Proteins photo-cross-linked by the elexacaftor probe VU439 versus vehicle in human CFBE41o- bronchial epithelial cells (F508del CFTR)

Elexacaftor (VX-445) is a cystic fibrosis corrector that helps misfolded CFTR, such as the F508del variant, reach the cell surface. VU439 is a version of it carrying a diazirine, which forms a covalent bond with nearby proteins under UV light, and an alkyne handle. Doxycycline-inducible CFBE41o- bronchial epithelial cells expressing F508del CFTR were grown past confluence and treated with VU439 or DMSO, then UV-irradiated. Labelled proteins were clicked to a desthiobiotin-rhodamine tag, pulled down on streptavidin and compared with the vehicle pull-down.

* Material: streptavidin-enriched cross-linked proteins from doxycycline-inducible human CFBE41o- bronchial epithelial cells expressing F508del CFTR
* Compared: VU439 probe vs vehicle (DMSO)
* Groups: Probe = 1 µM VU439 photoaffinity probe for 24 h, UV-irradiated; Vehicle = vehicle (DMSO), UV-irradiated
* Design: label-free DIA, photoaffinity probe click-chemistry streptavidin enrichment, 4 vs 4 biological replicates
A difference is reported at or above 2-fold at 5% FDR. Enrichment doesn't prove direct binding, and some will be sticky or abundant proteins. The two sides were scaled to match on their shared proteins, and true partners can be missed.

Of 963 proteins tested, 25 were enriched.

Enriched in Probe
* Signal peptide peptidase (HM13): 12-fold, q=9e-05
* Saccharopine dehydrogenase-like oxidoreductase (SCCPDH): 8.1-fold, q=0.0004
* NADPH--cytochrome P450 reductase (POR): 6.3-fold, q=7e-05
* Translocon-associated protein subunit alpha (SSR1): 5.9-fold, q=0.003
* Mitochondrial import receptor subunit TOM22 homolog (TOMM22): 4.7-fold, q=9e-05
* Signal recognition particle receptor subunit beta (SRPRB): 4.5-fold, q=0.0001
* Membrane-associated progesterone receptor component 2 (PGRMC2): 4-fold, q=0.0002
* ATPase GET3 (GET3): 4-fold, q=9e-05
* Epoxide hydrolase 1 (EPHX1): 3.5-fold, q=0.0002
* Cytochrome b5 type B (CYB5B): 3.5-fold, q=0.009
* Prenylcysteine oxidase 1 (PCYOX1): 3.4-fold, q=0.04
* CAAX prenyl protease 1 homolog (ZMPSTE24): 2.8-fold, q=0.002
* Mitochondrial dicarboxylate carrier (SLC25A10): 2.3-fold, q=0.02
* Non-selective voltage-gated ion channel VDAC1 (VDAC1): 2.2-fold, q=0.002
* Reticulon-4 (RTN4): 2.2-fold, q=0.02
* Membrane-bound acylglycerophosphatidylinositol O-acyltransferase MBOAT7 (MBOAT7): 2.2-fold, q=0.03
* Mitochondrial proton/calcium exchanger protein (LETM1): 2-fold, q=0.02
* Non-selective voltage-gated ion channel VDAC2 (VDAC2): 2-fold, q=0.003

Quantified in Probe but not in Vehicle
* Ankyrin repeat and LEM domain-containing protein 2 (ANKLE2): 4/4 replicates
* Translocating chain-associated membrane protein 1 (TRAM1): 4/4 replicates
* Sterol O-acyltransferase 1 (SOAT1): 4/4 replicates
* Mitochondrial import inner membrane translocase subunit Tim17-B (TIMM17B): 4/4 replicates
* Aldehyde dehydrogenase family 3 member A2 (ALDH3A2): 4/4 replicates
* Sterol 26-hydroxylase, mitochondrial (CYP27A1): 4/4 replicates
* Nucleoporin NDC1 (NDC1): 4/4 replicates

The enriched proteins are mostly membrane proteins of the endoplasmic reticulum (HM13, SSR1, SRPRB, TRAM1, POR, EPHX1) and the outer mitochondrial membrane (TOMM22, VDAC1, VDAC2). This pattern is common for hydrophobic photoaffinity probes. Enrichment over vehicle does not by itself show binding at the elexacaftor site, because only competition with excess parent drug separates specific from nonspecific labelling.